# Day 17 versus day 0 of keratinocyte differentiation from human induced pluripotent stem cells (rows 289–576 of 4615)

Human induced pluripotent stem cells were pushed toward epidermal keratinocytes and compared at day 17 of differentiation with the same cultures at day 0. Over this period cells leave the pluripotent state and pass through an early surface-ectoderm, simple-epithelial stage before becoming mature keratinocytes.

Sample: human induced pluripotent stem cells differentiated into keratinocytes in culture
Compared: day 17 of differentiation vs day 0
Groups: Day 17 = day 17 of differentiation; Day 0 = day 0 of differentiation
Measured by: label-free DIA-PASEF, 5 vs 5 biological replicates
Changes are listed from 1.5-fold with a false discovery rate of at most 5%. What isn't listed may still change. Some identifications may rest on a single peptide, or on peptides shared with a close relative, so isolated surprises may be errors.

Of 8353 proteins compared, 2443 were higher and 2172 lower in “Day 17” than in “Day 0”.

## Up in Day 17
ITGB4 Integrin beta-4  10x, 5/5 agree
CAV1 Caveolin-1  10x, 5/5 agree
DENND1C DENN domain-containing protein 1C  10x, 3/3 agree
ACSL1 Long-chain-fatty-acid--CoA ligase 1  10x, 5/5 agree
COL2A1 Collagen alpha-1(II) chain  10x, 5/5 agree
STOM Stomatin  10x, 5/5 agree
SLFN5 Schlafen family member 5  10x, 5/5 agree
PTGES Prostaglandin E synthase  9.9x, 2/2 agree
CTBS Di-N-acetylchitobiase  9.8x, 5/5 agree
OAS3 2'-5'-oligoadenylate synthase 3  9.6x, 5/5 agree
TES Testin  9.5x, 5/5 agree
LAMP2 Lysosome-associated membrane glycoprotein 2  9.5x, 5/5 agree
S100A11 Protein S100-A11  9.5x, 5/5 agree
SLC16A3 Monocarboxylate transporter 4  9.4x, 4/4 agree
HSPB1 Heat shock protein beta-1  9.4x, 5/5 agree
KRT73 Keratin, type II cytoskeletal 73  9.3x, 2/2 agree
CAPG Macrophage-capping protein  9.2x, 5/5 agree
TPPP3 Tubulin polymerization-promoting protein family member 3  9.2x, 2/2 agree
SLC34A2 Sodium-dependent phosphate transport protein 2B  9.2x, 2/2 agree
ITGAV Integrin alpha-V  9.2x, 5/5 agree
FILIP1L Filamin A-interacting protein 1-like  9.1x, 3/3 agree
DAB2 Disabled homolog 2  9x, 5/5 agree
KCNH3 Voltage-gated inwardly rectifying potassium channel KCNH3  8.9x, 5/5 agree
ARL6IP5 PRA1 family protein 3  8.9x, 5/5 agree
KRT17 Keratin, type I cytoskeletal 17  8.9x, 5/5 agree
ARR3 Arrestin-C  8.8x, 5/5 agree
RHOC Rho-related GTP-binding protein RhoC  8.8x, 5/5 agree
DSP Desmoplakin  8.8x, 5/5 agree
S100A16 Protein S100-A16  8.7x, 5/5 agree
TRPM4 Transient receptor potential cation channel subfamily M member 4  8.6x, 5/5 agree
PLA2G4A Cytosolic phospholipase A2  8.6x, 4/4 agree
MAN2B2 Epididymis-specific alpha-mannosidase  8.4x, 2/2 agree
CDS1 Phosphatidate cytidylyltransferase 1  8.3x, 5/5 agree
SDSL Serine dehydratase-like  8.2x, 5/5 agree
PDYN Proenkephalin-B  8.2x, 5/5 agree
SETD7 Histone-lysine N-methyltransferase SETD7  8.1x, 3/3 agree
ANXA3 Annexin A3  8.1x, 5/5 agree
LPCAT2 Lysophosphatidylcholine acyltransferase 2  8.1x, 2/2 agree
ENPP5 Ectonucleotide pyrophosphatase/phosphodiesterase family member 5  8x, 4/4 agree
CROT Peroxisomal carnitine O-octanoyltransferase  8x, 5/5 agree
SYTL1 Synaptotagmin-like protein 1  8x, 3/3 agree
EPPK1 Epiplakin  7.8x, 5/5 agree
FUT4 Alpha-(1,3)-fucosyltransferase 4  7.8x, 5/5 agree
CPT1A Carnitine O-palmitoyltransferase 1, liver isoform  7.7x, 5/5 agree
BAIAP2 BAR/IMD domain-containing adapter protein 2  7.7x, 5/5 agree
WLS Protein wntless homolog  7.7x, 3/3 agree
PSMB10 Proteasome subunit beta type-10  7.7x, 2/2 agree
SUN2 SUN domain-containing protein 2  7.7x, 5/5 agree
DOCK9 Dedicator of cytokinesis protein 9  7.6x, 5/5 agree
CYB5R1 NADH-cytochrome b5 reductase 1  7.6x, 5/5 agree
SLC27A6 Long-chain fatty acid transport protein 6  7.6x, 5/5 agree
MANBA Beta-mannosidase  7.6x, 5/5 agree
NEBL Nebulette  7.5x, 5/5 agree
ECHDC2 Enoyl-CoA hydratase domain-containing protein 2, mitochondrial  7.5x, 2/2 agree
COMT Catechol O-methyltransferase  7.5x, 5/5 agree
STBD1 Starch-binding domain-containing protein 1  7.4x, 4/4 agree
COL3A1 Collagen alpha-1(III) chain  7.3x, 2/2 agree
SLC35F6 Solute carrier family 35 member F6  7.3x, 5/5 agree
APOBEC3F DNA dC->dU-editing enzyme APOBEC-3F  7.2x, 5/5 agree
IFI35 Interferon-induced 35 kDa protein  7.2x, 5/5 agree
PLCD1 1-phosphatidylinositol 4,5-bisphosphate phosphodiesterase delta-1  7.2x, 5/5 agree
SLC1A3 Excitatory amino acid transporter 1  7.2x, 5/5 agree
FKBP9 Peptidyl-prolyl cis-trans isomerase FKBP9  7.1x, 5/5 agree
PLEC Plectin  7.1x, 5/5 agree
PTGFRN Prostaglandin F2 receptor negative regulator  7.1x, 5/5 agree
KRT5 Keratin, type II cytoskeletal 5  7x, 5/5 agree
EML2 Echinoderm microtubule-associated protein-like 2  7x, 5/5 agree
ADAMTSL4 ADAMTS-like protein 4  7x, 3/3 agree
GSDME Gasdermin-E  7x, 5/5 agree
COBLL1 Cordon-bleu protein-like 1  7x, 4/4 agree
SNCG Gamma-synuclein  6.9x, 5/5 agree
ZNF385A Zinc finger protein 385A  6.9x, 2/2 agree

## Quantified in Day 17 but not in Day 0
IFIH1 Interferon-induced helicase C domain-containing protein 1  5/5 replicates
SLC18A3 Vesicular acetylcholine transporter  5/5 replicates
KALRN Kalirin  5/5 replicates
OAS2 2'-5'-oligoadenylate synthase 2  5/5 replicates
DRAM2 DNA damage-regulated autophagy modulator protein 2  5/5 replicates
EPB41L4A Band 4.1-like protein 4A  5/5 replicates
GZMB Granzyme B  5/5 replicates
ENDOU Uridylate-specific endoribonuclease  5/5 replicates
TMEM79 Transmembrane protein 79  5/5 replicates
IGFBP5 Insulin-like growth factor-binding protein 5  5/5 replicates
FGD3 FYVE, RhoGEF and PH domain-containing protein 3  5/5 replicates
RAB7B Ras-related protein Rab-7b  5/5 replicates
ANO9 Anoctamin-9  5/5 replicates
MUC1 Mucin-1  5/5 replicates
LAMP3 Lysosome-associated membrane glycoprotein 3  5/5 replicates
SLC16A10 Monocarboxylate transporter 10  5/5 replicates
PHYHIPL Phytanoyl-CoA hydroxylase-interacting protein-like  5/5 replicates
KLK8 Kallikrein-8  5/5 replicates
KIFC3 Kinesin-like protein KIFC3  5/5 replicates
CHN2 Beta-chimaerin  5/5 replicates
FRK Tyrosine-protein kinase FRK  5/5 replicates
PROM2 Prominin-2  5/5 replicates
PLXNA2 Plexin-A2  5/5 replicates
EVI5 Ecotropic viral integration site 5 protein homolog  5/5 replicates
HGFAC Hepatocyte growth factor activator serine protease  5/5 replicates
FCGRT IgG receptor FcRn large subunit p51  5/5 replicates
HOXB4 Homeobox protein Hox-B4  5/5 replicates
C1QTNF6 Complement C1q tumor necrosis factor-related protein 6  5/5 replicates
GUCY1B1 Guanylate cyclase soluble subunit beta-1  5/5 replicates
OAS1 2'-5'-oligoadenylate synthase 1  5/5 replicates
SLC35D1 Nucleotide sugar transporter SLC35D1  5/5 replicates
CLDN8 Claudin-8  5/5 replicates
ACKR3 Atypical chemokine receptor 3  5/5 replicates
ATP7A Copper-transporting ATPase 1  5/5 replicates
S100A6 Protein S100-A6  5/5 replicates
SLC46A1 Proton-coupled folate transporter  5/5 replicates
CYP24A1 1,25-dihydroxyvitamin D(3) 24-hydroxylase, mitochondrial  5/5 replicates
GRHL1 Grainyhead-like protein 1 homolog  5/5 replicates
TOMM20L TOMM20-like protein 1  4/5 replicates
CCDC80 Coiled-coil domain-containing protein 80  5/5 replicates
CDKN1A Cyclin-dependent kinase inhibitor 1  5/5 replicates
TNS4 Tensin-4  5/5 replicates
HABP2 Factor VII-activating protease  5/5 replicates
BBOX1 Gamma-butyrobetaine dioxygenase  5/5 replicates
IRF9 Interferon regulatory factor 9  5/5 replicates
HACD4 Very-long-chain (3R)-3-hydroxyacyl-CoA dehydratase 4  5/5 replicates
TIFA TRAF-interacting protein with FHA domain-containing protein A  5/5 replicates
NUDT18 8-oxo-dGDP phosphatase NUDT18  5/5 replicates
TMEM265 Transmembrane protein 265  5/5 replicates
HFE Hereditary hemochromatosis protein  5/5 replicates
C4orf33 UPF0462 protein C4orf33  5/5 replicates
SULF1 Extracellular sulfatase Sulf-1  5/5 replicates
SPAG1 Sperm-associated antigen 1  5/5 replicates
PLCXD3 PI-PLC X domain-containing protein 3  5/5 replicates
CABLES2 CDK5 and ABL1 enzyme substrate 2  5/5 replicates
MORC4 MORC family CW-type zinc finger protein 4  5/5 replicates
MSRB3 Methionine-R-sulfoxide reductase B3  5/5 replicates
ITGB8 Integrin beta-8  5/5 replicates
PKD1L1 Polycystin-1-like protein 1  5/5 replicates
TMEM267 Transmembrane protein 267  5/5 replicates
KIAA0513 Uncharacterized protein KIAA0513  5/5 replicates
RBMS3 RNA-binding motif, single-stranded-interacting protein 3  5/5 replicates
ZBED6 Zinc finger BED domain-containing protein 6  5/5 replicates
C6orf89 Bombesin receptor-activated protein C6orf89  5/5 replicates
PEG3 Paternally-expressed gene 3 protein  5/5 replicates
VAMP5 Vesicle-associated membrane protein 5  5/5 replicates
EXPH5 Exophilin-5  5/5 replicates
ST3GAL1 CMP-N-acetylneuraminate-beta-galactosamide-alpha-2,3-sialyltransferase 1  5/5 replicates
GASK1B Golgi-associated kinase 1B  5/5 replicates
MGLL Monoglyceride lipase  5/5 replicates
MT1E Metallothionein-1E  5/5 replicates
P2RX2 P2X purinoceptor 2  5/5 replicates

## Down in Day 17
RIF1 Telomere-associated protein RIF1  6.4x, 5/5 agree
MKI67 Proliferation marker protein Ki-67  6.3x, 5/5 agree
JADE1 Protein Jade-1  6.3x, 5/5 agree
AUTS2 Autism susceptibility gene 2 protein  6.3x, 5/5 agree
CCNA2 Cyclin-A2  6.2x, 5/5 agree
POM121 Nuclear envelope pore membrane protein POM 121  6.2x, 2/2 agree
TEAD2 Transcriptional enhancer factor TEF-4  6.2x, 2/2 agree
PSIP1 PC4 and SFRS1-interacting protein  6.2x, 5/5 agree
CDCA5 Sororin  6.1x, 3/3 agree
DHFR Dihydrofolate reductase  6.1x, 5/5 agree
WDR62 WD repeat-containing protein 62  6.1x, 4/4 agree
CBS Cystathionine beta-synthase  6.1x, 5/5 agree
PLAAT3 Phospholipase A and acyltransferase 3  6x, 2/2 agree
NOPCHAP1 NOP protein chaperone 1  6x, 5/5 agree
BEND3 BEN domain-containing protein 3  6x, 5/5 agree
PRIM1 DNA primase small subunit  5.9x, 5/5 agree
GPT2 Alanine aminotransferase 2  5.9x, 5/5 agree
ZC4H2 Zinc finger C4H2 domain-containing protein  5.9x, 5/5 agree
KNOP1 Lysine-rich nucleolar protein 1  5.8x, 5/5 agree
PALB2 Partner and localizer of BRCA2  5.8x, 2/2 agree
HVCN1 Voltage-gated hydrogen channel 1  5.8x, 5/5 agree
JARID2 Protein Jumonji  5.7x, 3/3 agree
SMPDL3B Acid sphingomyelinase-like phosphodiesterase 3b  5.7x, 4/4 agree
SCML2 Sex comb on midleg-like protein 2  5.6x, 5/5 agree
MCM2 DNA replication licensing factor MCM2  5.6x, 5/5 agree
UBE3D E3 ubiquitin-protein ligase E3D  5.6x, 4/4 agree
MCM5 DNA replication licensing factor MCM5  5.6x, 5/5 agree
PWWP2A PWWP domain-containing protein 2A  5.6x, 5/5 agree
ORC6 Origin recognition complex subunit 6  5.5x, 4/4 agree
SLC39A14 Metal cation symporter ZIP14  5.5x, 5/5 agree
SPAG5 Sperm-associated antigen 5  5.5x, 5/5 agree
CDCA2 Cell division cycle-associated protein 2  5.5x, 4/4 agree
PUS7 Pseudouridylate synthase 7 homolog  5.5x, 5/5 agree
PCDH1 Protocadherin-1  5.4x, 5/5 agree
SALL4 Sal-like protein 4  5.4x, 3/3 agree
LSM14B Protein LSM14 homolog B  5.4x, 5/5 agree
TOB2 Protein Tob2  5.3x, 3/3 agree
JAM3 Junctional adhesion molecule C  5.3x, 2/2 agree
DDX21 Nucleolar RNA helicase 2  5.3x, 5/5 agree
ARG2 Arginase-2, mitochondrial  5.3x, 4/4 agree
ING5 Inhibitor of growth protein 5  5.3x, 5/5 agree
NOP53 Ribosome biogenesis protein NOP53  5.3x, 5/5 agree
AURKB Aurora kinase B  5.3x, 5/5 agree
ZNF649 Zinc finger protein 649  5.3x, 5/5 agree
CENPF Centromere protein F  5.3x, 5/5 agree
MCM3 DNA replication licensing factor MCM3  5.3x, 5/5 agree
TPX2 Targeting protein for Xklp2  5.3x, 5/5 agree
BIRC5 Baculoviral IAP repeat-containing protein 5  5.2x, 5/5 agree
SLX9 Ribosome biogenesis protein SLX9 homolog  5.1x, 5/5 agree
TTK Dual specificity protein kinase TTK  5.1x, 5/5 agree
GRB10 Growth factor receptor-bound protein 10  5.1x, 5/5 agree
TIMELESS Protein timeless homolog  5.1x, 5/5 agree
POLA1 DNA polymerase alpha catalytic subunit  5.1x, 5/5 agree
LAPTM4B Lysosomal-associated transmembrane protein 4B  5.1x, 4/4 agree
MAD2L2 Mitotic spindle assembly checkpoint protein MAD2B  5x, 3/3 agree
FANCI Fanconi anemia group I protein  5x, 5/5 agree
QSER1 Glutamine and serine-rich protein 1  5x, 5/5 agree
PRKAR2B cAMP-dependent protein kinase type II-beta regulatory subunit  5x, 5/5 agree
TEAD4 Transcriptional enhancer factor TEF-3  5x, 4/4 agree
INCENP Inner centromere protein  5x, 2/2 agree
RAD51 DNA repair protein RAD51 homolog 1  5x, 5/5 agree
BUB1 Mitotic checkpoint serine/threonine-protein kinase BUB1  5x, 4/4 agree
CLGN Calmegin  4.9x, 3/3 agree
MCM7 DNA replication licensing factor MCM7  4.9x, 5/5 agree
SLC38A2 Sodium-coupled neutral amino acid symporter 2  4.9x, 5/5 agree
ADISSP Adipose-secreted signaling protein  4.9x, 5/5 agree
MTARC1 Mitochondrial amidoxime-reducing component 1  4.9x, 3/3 agree
NCAPD2 Condensin complex subunit 1  4.9x, 5/5 agree
VSNL1 Visinin-like protein 1  4.8x, 4/4 agree
CHTF8 Chromosome transmission fidelity protein 8 homolog  4.8x, 4/4 agree
KIF4A Chromosome-associated kinesin KIF4A  4.8x, 5/5 agree
MPDU1 Mannose-P-dolichol utilization defect 1 protein  4.8x, 3/3 agree

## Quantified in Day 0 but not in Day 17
LRRC20 Leucine-rich repeat-containing protein 20  5/5 replicates
SERPINB4 Serpin B4  5/5 replicates
ARHGEF9 Rho guanine nucleotide exchange factor 9  5/5 replicates
G2E3 G2/M phase-specific E3 ubiquitin-protein ligase  5/5 replicates
ATCAY Caytaxin  5/5 replicates
CCDC77 Coiled-coil domain-containing protein 77  5/5 replicates
APBA2 Amyloid-beta A4 precursor protein-binding family A member 2  5/5 replicates
USP37 Ubiquitin carboxyl-terminal hydrolase 37  5/5 replicates
ACAP1 Arf-GAP with coiled-coil, ANK repeat and PH domain-containing protein 1  5/5 replicates
CD200 OX-2 membrane glycoprotein  5/5 replicates
LHX5 LIM/homeobox protein Lhx5  5/5 replicates
POLR3H DNA-directed RNA polymerase III subunit RPC8  4/5 replicates
ZNF689 Zinc finger protein 689  5/5 replicates
SH2D5 SH2 domain-containing protein 5  5/5 replicates
ZFHX2 Zinc finger homeobox protein 2  5/5 replicates
SYN2 Synapsin-2  5/5 replicates
EXO1 Exonuclease 1  5/5 replicates
CDCA7 Cell division cycle-associated protein 7  5/5 replicates
SLC7A11 Cystine/glutamate transporter  4/5 replicates
DONSON Protein downstream neighbor of Son  5/5 replicates
ESPL1 Separin  5/5 replicates
AEN Apoptosis-enhancing nuclease  5/5 replicates
RND2 Rho-related GTP-binding protein RhoN  5/5 replicates
GPRASP3 G protein-coupled receptor associated sorting protein 3  5/5 replicates
RBL1 Retinoblastoma-like protein 1  4/5 replicates
CEP95 Centrosomal protein of 95 kDa  5/5 replicates
SEL1L3 Protein sel-1 homolog 3  5/5 replicates
MAT1A S-adenosylmethionine synthase isoform type-1  5/5 replicates
TCF4 Transcription factor 4  5/5 replicates
RNF187 E3 ubiquitin-protein ligase RNF187  4/5 replicates
MLKL Mixed lineage kinase domain-like protein  4/5 replicates
MOCOS Molybdenum cofactor sulfurase  4/5 replicates
CDKN3 Cyclin-dependent kinase inhibitor 3  4/5 replicates
GOLGA6L3  4/5 replicates
MRFAP1 MORF4 family-associated protein 1  5/5 replicates
ZBTB9 Zinc finger and BTB domain-containing protein 9  5/5 replicates
STX1B Syntaxin-1B  5/5 replicates
CCDC14 Coiled-coil domain-containing protein 14  5/5 replicates
TMEM131L Transmembrane protein 131-like  5/5 replicates
HSPA12B Heat shock 70 kDa protein 12B  5/5 replicates
NET1 Neuroepithelial cell-transforming gene 1 protein  5/5 replicates
PARVB Beta-parvin  5/5 replicates
SLC19A1 Reduced folate transporter  4/5 replicates
ASPHD2 Aspartate beta-hydroxylase domain-containing protein 2  5/5 replicates
ZBTB3 Zinc finger and BTB domain-containing protein 3  5/5 replicates
ST6GALNAC3 Alpha-N-acetylgalactosaminide alpha-2,6-sialyltransferase 3  4/5 replicates
PGAP4 GPI-N-acetylgalactosamine transferase PGAP4  5/5 replicates
CPXM1 Probable carboxypeptidase X1  5/5 replicates
BHMT Betaine--homocysteine S-methyltransferase 1  4/5 replicates
CDC45 Cell division control protein 45 homolog  5/5 replicates
SYN1 Synapsin-1  5/5 replicates
PCLAF PCNA-associated factor  5/5 replicates
CRB2 Protein crumbs homolog 2  5/5 replicates
OTUD5 OTU domain-containing protein 5  4/5 replicates
CEP68 Centrosomal protein of 68 kDa  5/5 replicates
FBXO5 F-box only protein 5  5/5 replicates
PSMC3IP Homologous-pairing protein 2 homolog  5/5 replicates
BRSK2 Serine/threonine-protein kinase BRSK2  5/5 replicates
TET1 Methylcytosine dioxygenase TET1  5/5 replicates
EEPD1 Endonuclease/exonuclease/phosphatase family domain-containing protein 1  5/5 replicates
NEFM Neurofilament medium polypeptide  4/5 replicates
VASH2 Tubulinyl-Tyr carboxypeptidase 2  4/5 replicates
MIDN Midnolin  5/5 replicates
ZIK1 Zinc finger protein interacting with ribonucleoprotein K  5/5 replicates
ARHGAP11A Rho GTPase-activating protein 11A  5/5 replicates
CER1 Cerberus  5/5 replicates
SIX6 Homeobox protein SIX6  4/5 replicates
DIXDC1 Dixin  5/5 replicates
LRAT Lecithin retinol acyltransferase  4/5 replicates
HAPLN3 Hyaluronan and proteoglycan link protein 3  5/5 replicates
SYNGAP1 Ras/Rap GTPase-activating protein SynGAP  4/5 replicates
SOX3 Transcription factor SOX-3  5/5 replicates